Title: PADG_00451, Glucose-6-phosphate isomerase in Paracoccidioides brasiliensis

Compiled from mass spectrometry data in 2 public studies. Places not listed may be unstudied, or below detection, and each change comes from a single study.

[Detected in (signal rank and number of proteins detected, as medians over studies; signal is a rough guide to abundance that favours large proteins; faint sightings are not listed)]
cultured cells [no. 45 of 1800 (1 study)]
yeast cells [no. 210 of 1200 (1 study)]

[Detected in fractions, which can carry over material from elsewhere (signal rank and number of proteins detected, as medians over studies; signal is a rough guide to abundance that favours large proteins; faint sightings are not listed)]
cultured cells, extracellular vesicles [no. 100 of 660 (1 study)]